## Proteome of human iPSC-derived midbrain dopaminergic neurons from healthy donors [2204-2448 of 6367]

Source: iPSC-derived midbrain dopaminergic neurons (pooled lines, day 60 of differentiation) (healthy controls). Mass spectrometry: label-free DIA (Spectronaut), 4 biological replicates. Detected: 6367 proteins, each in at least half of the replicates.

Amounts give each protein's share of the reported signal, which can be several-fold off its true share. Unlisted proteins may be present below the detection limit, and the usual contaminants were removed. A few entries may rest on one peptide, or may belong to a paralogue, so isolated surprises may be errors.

  SAMM50, Sorting and assembly machinery component 50 homolog | 66 ppm
  CEP97, Centrosomal protein of 97 kDa | 66 ppm
  GOLGB1, Golgin subfamily B member 1 | 66 ppm
  GDAP1L1, Ganglioside-induced differentiation-associated protein 1-like 1 | 66 ppm
  FUBP3, Far upstream element-binding protein 3 | 66 ppm
  SF3B4, Splicing factor 3B subunit 4 | 66 ppm
  CDH11, Cadherin-11 | 66 ppm
  TRIP11, Thyroid receptor-interacting protein 11 | 66 ppm
  PCBP3, Poly(rC)-binding protein 3 | 66 ppm
  MTCH1, Mitochondrial carrier homolog 1 | 66 ppm
  ATG3, Ubiquitin-like-conjugating enzyme ATG3 | 66 ppm
  CMBL, Carboxymethylenebutenolidase homolog | 66 ppm
  NHLRC2, NHL repeat-containing protein 2 | 66 ppm
  ILVBL, 2-hydroxyacyl-CoA lyase 2 | 66 ppm
  GGCX, Vitamin K-dependent gamma-carboxylase | 66 ppm
  CD9, CD9 antigen | 65 ppm
  CNTNAP1, Contactin-associated protein 1 | 65 ppm
  LAMA4, Laminin subunit alpha-4 | 65 ppm
  GATD1, Glutamine amidotransferase-like class 1 domain-containing protein 1 | 65 ppm
  PPP2R5E, Serine/threonine-protein phosphatase 2A 56 kDa regulatory subunit epsilon isoform | 65 ppm
  ABHD16A, Phosphatidylserine lipase ABHD16A | 65 ppm
  RPL37A, Large ribosomal subunit protein eL43 | 65 ppm
  LSM1, U6 snRNA-associated Sm-like protein LSm1 | 65 ppm
  ECI2, Enoyl-CoA delta isomerase 2 | 65 ppm
  PPAT, Amidophosphoribosyltransferase | 65 ppm
  SPECC1L, Cytospin-A | 65 ppm
  NDUFB8, NADH dehydrogenase [ubiquinone] 1 beta subcomplex subunit 8, mitochondrial | 65 ppm
  TMEM192, Transmembrane protein 192 | 65 ppm
  MPDU1, Mannose-P-dolichol utilization defect 1 protein | 65 ppm
  ARHGEF7, Rho guanine nucleotide exchange factor 7 | 65 ppm
  UQCR10, Cytochrome b-c1 complex subunit 9 | 65 ppm
  ZNF638, Zinc finger protein 638 | 65 ppm
  MLLT11, Protein AF1q | 65 ppm
  LIMS1, LIM and senescent cell antigen-like-containing domain protein 1 | 65 ppm
  WDR44, WD repeat-containing protein 44 | 65 ppm
  PARVA, Alpha-parvin | 65 ppm
  ABAT, 4-aminobutyrate aminotransferase, mitochondrial | 65 ppm
  MCFD2, Multiple coagulation factor deficiency protein 2 | 64 ppm
  PCCB, Propionyl-CoA carboxylase beta chain, mitochondrial | 64 ppm
  HSPA12B, Heat shock 70 kDa protein 12B | 64 ppm
  DEK, Protein DEK | 64 ppm
  UAP1, UDP-N-acetylhexosamine pyrophosphorylase | 64 ppm
  MBLAC2, Acyl-coenzyme A thioesterase MBLAC2 | 64 ppm
  OIT3, Oncoprotein-induced transcript 3 protein | 64 ppm
  STX6, Syntaxin-6 | 64 ppm
  B2M, Beta-2-microglobulin | 64 ppm
  PTTG1IP, Pituitary tumor-transforming gene 1 protein-interacting protein | 64 ppm
  SDCBP, Syntenin-1 | 64 ppm
  SIAE, Sialate O-acetylesterase | 64 ppm
  BMERB1, bMERB domain-containing protein 1 | 64 ppm
  NRDC, Nardilysin | 64 ppm
  TCF25, Ribosome quality control complex subunit TCF25 | 64 ppm
  UBL5, Ubiquitin-like protein 5 | 64 ppm
  SAR1B, Small COPII coat GTPase SAR1B | 64 ppm
  NBEA, Neurobeachin | 64 ppm
  COPS7B, COP9 signalosome complex subunit 7b | 64 ppm
  MSMO1, Methylsterol monooxygenase 1 | 64 ppm
  WASF1, Actin-binding protein WASF1 | 63 ppm
  NXN, Nucleoredoxin | 63 ppm
  WDR11, WD repeat-containing protein 11 | 63 ppm
  SELENOF, Selenoprotein F | 63 ppm
  NDUFAF3, NADH dehydrogenase [ubiquinone] 1 alpha subcomplex assembly factor 3 | 63 ppm
  SNX1, Sorting nexin-1 | 63 ppm
  TBL1XR1, F-box-like/WD repeat-containing protein TBL1XR1 | 63 ppm
  ITGA3, Integrin alpha-3 | 63 ppm
  ITGA5, Integrin alpha-5 | 63 ppm
  NDUFA12, NADH dehydrogenase [ubiquinone] 1 alpha subcomplex subunit 12 | 63 ppm
  PGP, Glycerol-3-phosphate phosphatase | 63 ppm
  ARFGAP2, ADP-ribosylation factor GTPase-activating protein 2 | 63 ppm
  CLCN6, H(+)/Cl(-) exchange transporter 6 | 63 ppm
  TBCD, Tubulin-specific chaperone D | 63 ppm
  SRR, Serine racemase | 63 ppm
  SCYL1, N-terminal kinase-like protein | 63 ppm
  SLC16A1, Monocarboxylate transporter 1 | 63 ppm
  EML1, Echinoderm microtubule-associated protein-like 1 | 63 ppm
  KLHL40, Kelch-like protein 40 | 63 ppm
  CELF2, CUGBP Elav-like family member 2 | 63 ppm
  SIN3A, Paired amphipathic helix protein Sin3a | 63 ppm
  ROMO1, Reactive oxygen species modulator 1 | 63 ppm
  AP3B1, AP-3 complex subunit beta-1 | 63 ppm
  TPR, Nucleoprotein TPR | 63 ppm
  SPON1, Spondin-1 | 63 ppm
  GALNT16, Polypeptide N-acetylgalactosaminyltransferase 16 | 62 ppm
  MMAB, Corrinoid adenosyltransferase MMAB | 62 ppm
  SLC1A5, Neutral amino acid transporter B(0) | 62 ppm
  EML2, Echinoderm microtubule-associated protein-like 2 | 62 ppm
  NAV1, Neuron navigator 1 | 62 ppm
  FABP1, Fatty acid-binding protein, liver | 62 ppm
  BAG2, BAG family molecular chaperone regulator 2 | 62 ppm
  RAB34, Ras-related protein Rab-34 | 62 ppm
  OR6C70, Olfactory receptor 6C70 | 62 ppm
  MTCH2, Mitochondrial carrier homolog 2 | 62 ppm
  XPR1, Solute carrier family 53 member 1 | 62 ppm
  SRSF11, Serine/arginine-rich splicing factor 11 | 62 ppm
  DUT, Deoxyuridine 5'-triphosphate nucleotidohydrolase, mitochondrial | 62 ppm
  GPAA1, GPI-anchor transamidase component GPAA1 | 62 ppm
  TACO1, Translational activator of cytochrome c oxidase 1 | 62 ppm
  DNAJC3, DnaJ homolog subfamily C member 3 | 62 ppm
  IFT25, Intraflagellar transport protein 25 homolog | 62 ppm
  BLOC1S2, Biogenesis of lysosome-related organelles complex 1 subunit 2 | 62 ppm
  HLA-A, HLA class I histocompatibility antigen, A alpha chain | 62 ppm
  DNPH1, 5-hydroxymethyl-dUMP N-hydrolase | 62 ppm
  PTGDS, Prostaglandin-H2 D-isomerase | 61 ppm
  ATP2C1, Calcium-transporting ATPase type 2C member 1 | 61 ppm
  UFM1, Ubiquitin-fold modifier 1 | 61 ppm
  SNRNP40, U5 small nuclear ribonucleoprotein 40 kDa protein | 61 ppm
  NAPRT, Nicotinate phosphoribosyltransferase | 61 ppm
  PBXIP1, Pre-B-cell leukemia transcription factor-interacting protein 1 | 61 ppm
  DBT, Lipoamide acyltransferase component of branched-chain alpha-keto acid dehydrogenase complex, mitochondrial | 61 ppm
  PNPLA2, Patatin-like phospholipase domain-containing protein 2 | 61 ppm
  ANKFY1, Rabankyrin-5 | 61 ppm
  TRIM47, E3 ubiquitin-protein ligase TRIM47 | 61 ppm
  MT-ND2, NADH-ubiquinone oxidoreductase chain 2 | 61 ppm
  SULT1A1, Sulfotransferase 1A1 | 61 ppm
  PCYT2, Ethanolamine-phosphate cytidylyltransferase | 61 ppm
  TNS3, Tensin-3 | 61 ppm
  CDK5RAP3, CDK5 regulatory subunit-associated protein 3 | 61 ppm
  SLC39A6, Zinc transporter ZIP6 | 61 ppm
  RAP2A, Ras-related protein Rap-2a | 61 ppm
  ANAPC1, Anaphase-promoting complex subunit 1 | 61 ppm
  EDN3, Endothelin-3 | 61 ppm
  LMAN2L, VIP36-like protein | 61 ppm
  DPM1, Dolichol-phosphate mannosyltransferase subunit 1 | 61 ppm
  CD164, Sialomucin core protein 24 | 61 ppm
  CUL5, Cullin-5 | 61 ppm
  HCFC1, Host cell factor 1 | 60 ppm
  ITSN1, Intersectin-1 | 60 ppm
  PCYOX1L, Prenylcysteine oxidase 1-like | 60 ppm
  OS9, Protein OS-9 | 60 ppm
  NDUFA2, NADH dehydrogenase [ubiquinone] 1 alpha subcomplex subunit 2 | 60 ppm
  SEPTIN8, Septin-8 | 60 ppm
  STX5, Syntaxin-5 | 60 ppm
  TGM2, Protein-glutamine gamma-glutamyltransferase 2 | 60 ppm
  MRPS10, Small ribosomal subunit protein uS10m | 60 ppm
  SNX4, Sorting nexin-4 | 60 ppm
  SARM1, NAD(+) hydrolase SARM1 | 60 ppm
  PPP1R12A, Protein phosphatase 1 regulatory subunit 12A | 60 ppm
  SART3, Spliceosome associated factor 3, U4/U6 recycling protein | 60 ppm
  FTO, Alpha-ketoglutarate-dependent dioxygenase FTO | 60 ppm
  SVIL, Supervillin | 60 ppm
  CAMK2G, Calcium/calmodulin-dependent protein kinase type II subunit gamma | 60 ppm
  GCDH, Glutaryl-CoA dehydrogenase, mitochondrial | 60 ppm
  SYCE3, Synaptonemal complex central element protein 3 | 60 ppm
  MAP7D1, MAP7 domain-containing protein 1 | 60 ppm
  WASL, Actin nucleation-promoting factor WASL | 60 ppm
  CNOT7, CCR4-NOT transcription complex subunit 7 | 60 ppm
  TCEAL9, Transcription elongation factor A protein-like 9 | 60 ppm
  SMAP2, Stromal membrane-associated protein 2 | 60 ppm
  RAB4B, Ras-related protein Rab-4B | 60 ppm
  NDUFA11, NADH dehydrogenase [ubiquinone] 1 alpha subcomplex subunit 11 | 60 ppm
  CHID1, Chitinase domain-containing protein 1 | 60 ppm
  RPL36AL, Ribosomal protein eL42-like | 60 ppm
  SPAG9, C-Jun-amino-terminal kinase-interacting protein 4 | 59 ppm
  CAT, Catalase | 59 ppm
  H1-10, Histone H1.10 | 59 ppm
  LRRFIP1, Leucine-rich repeat flightless-interacting protein 1 | 59 ppm
  GNAZ, Guanine nucleotide-binding protein G(z) subunit alpha | 59 ppm
  SYT11, Synaptotagmin-11 | 59 ppm
  SEZ6L2, Seizure 6-like protein 2 | 59 ppm
  GCLC, Glutamate--cysteine ligase catalytic subunit | 59 ppm
  MINDY3, Ubiquitin carboxyl-terminal hydrolase MINDY-3 | 59 ppm
  PFN3, Profilin-3 | 59 ppm
  EIF2AK2, Interferon-induced, double-stranded RNA-activated protein kinase | 59 ppm
  VPS4B, Vacuolar protein sorting-associated protein 4B | 59 ppm
  GTPBP1, GTP-binding protein 1 | 59 ppm
  ACACA, Acetyl-CoA carboxylase 1 | 59 ppm
  CPSF7, Cleavage and polyadenylation specificity factor subunit 7 | 59 ppm
  RABGAP1, Rab GTPase-activating protein 1 | 59 ppm
  ABCB6, ATP-binding cassette sub-family B member 6 | 59 ppm
  PNPT1, Polyribonucleotide nucleotidyltransferase 1, mitochondrial | 59 ppm
  MRPL46, Large ribosomal subunit protein mL46 | 59 ppm
  DDI2, Protein DDI1 homolog 2 | 59 ppm
  VPS16, Vacuolar protein sorting-associated protein 16 homolog | 59 ppm
  NDUFC2, NADH dehydrogenase [ubiquinone] 1 subunit C2 | 59 ppm
  THUMPD1, THUMP domain-containing protein 1 | 59 ppm
  USP11, Ubiquitin carboxyl-terminal hydrolase 11 | 59 ppm
  NFU1, NFU1 iron-sulfur cluster scaffold homolog, mitochondrial | 59 ppm
  MFAP2, Microfibrillar-associated protein 2 | 59 ppm
  GSTA4, Glutathione S-transferase A4 | 58 ppm
  CTNND2, Catenin delta-2 | 58 ppm
  FLOT2, Flotillin-2 | 58 ppm
  MFN2, Mitofusin-2 | 58 ppm
  CHMP4A, Charged multivesicular body protein 4a | 58 ppm
  VIP, VIP peptides | 58 ppm
  WDR37, WD repeat-containing protein 37 | 58 ppm
  ROGDI, Protein rogdi homolog | 58 ppm
  UTRN, Utrophin | 58 ppm
  ATRIP, ATR-interacting protein | 58 ppm
  COL5A1, Collagen alpha-1(V) chain | 58 ppm
  CPT2, Carnitine O-palmitoyltransferase 2, mitochondrial | 58 ppm
  MRPS23, Small ribosomal subunit protein mS23 | 58 ppm
  MGAT1, Alpha-1,3-mannosyl-glycoprotein 2-beta-N-acetylglucosaminyltransferase | 58 ppm
  SYN3, Synapsin-3 | 58 ppm
  MRPS26, Small ribosomal subunit protein mS26 | 58 ppm
  ROBO1, Roundabout homolog 1 | 58 ppm
  HDHD2, Haloacid dehalogenase-like hydrolase domain-containing protein 2 | 58 ppm
  FAH, Fumarylacetoacetase | 58 ppm
  DAG1, Dystroglycan 1 | 58 ppm
  MAPK8IP3, C-Jun-amino-terminal kinase-interacting protein 3 | 58 ppm
  EIF3H, Eukaryotic translation initiation factor 3 subunit H | 58 ppm
  CHMP2B, Charged multivesicular body protein 2b | 58 ppm
  HTT, Huntingtin | 58 ppm
  OTUD7B, OTU domain-containing protein 7B | 58 ppm
  RAB33A, Ras-related protein Rab-33A | 58 ppm
  PIP4K2C, Phosphatidylinositol 5-phosphate 4-kinase type-2 gamma | 57 ppm
  H2AC21, Histone H2A type 2-B | 57 ppm
  GAS2, Growth arrest-specific protein 2 | 57 ppm
  BPGM, Bisphosphoglycerate mutase | 57 ppm
  ZNRD2, Protein ZNRD2 | 57 ppm
  IRF3, Interferon regulatory factor 3 | 57 ppm
  STRN3, Striatin-3 | 57 ppm
  PDLIM1, PDZ and LIM domain protein 1 | 57 ppm
  THRAP3, Thyroid hormone receptor-associated protein 3 | 57 ppm
  CPD, Carboxypeptidase D | 57 ppm
  RIMOC1, RAB7A-interacting MON1-CCZ1 complex subunit 1 | 57 ppm
  ACTL6A, Actin-like protein 6A | 57 ppm
  NAXD, ATP-dependent (S)-NAD(P)H-hydrate dehydratase | 57 ppm
  SNAP29, Synaptosomal-associated protein 29 | 57 ppm
  RAPH1, Ras-associated and pleckstrin homology domains-containing protein 1 | 57 ppm
  SPRYD4, SPRY domain-containing protein 4 | 57 ppm
  ANXA3, Annexin A3 | 57 ppm
  POLR2C, DNA-directed RNA polymerase II subunit RPB3 | 57 ppm
  RAB8A, Ras-related protein Rab-8A | 57 ppm
  ARFGAP3, ADP-ribosylation factor GTPase-activating protein 3 | 57 ppm
  SRP72, Signal recognition particle subunit SRP72 | 57 ppm
  PTRHD1, Putative peptidyl-tRNA hydrolase PTRHD1 | 57 ppm
  RTL8A, Retrotransposon Gag-like protein 8A | 57 ppm
  XPO7, Exportin-7 | 57 ppm
  PITRM1, Presequence protease, mitochondrial | 57 ppm
  ERLIN1, Erlin-1 | 57 ppm
  BNIP2, BCL2/adenovirus E1B 19 kDa protein-interacting protein 2 | 57 ppm
  GHITM, Growth hormone-inducible transmembrane protein | 57 ppm
  CSNK2A2, Casein kinase II subunit alpha' | 57 ppm
  APBB1, Amyloid beta precursor protein binding family B member 1 | 57 ppm
  GOLM1, Golgi membrane protein 1 | 57 ppm
  ALG5, Dolichyl-phosphate beta-glucosyltransferase | 57 ppm
  CPNE1, Copine-1 | 57 ppm
  LSM5, U6 snRNA-associated Sm-like protein LSm5 | 57 ppm
  RDH14, Retinol dehydrogenase 14 | 56 ppm
  CYB5A, Cytochrome b5 | 56 ppm
  ELMOD2, ELMO domain-containing protein 2 | 56 ppm
  CASP3, Caspase-3 | 56 ppm
  MRPS27, Small ribosomal subunit protein mS27 | 56 ppm
  TES, Testin | 56 ppm
  FAM219A, Protein FAM219A | 56 ppm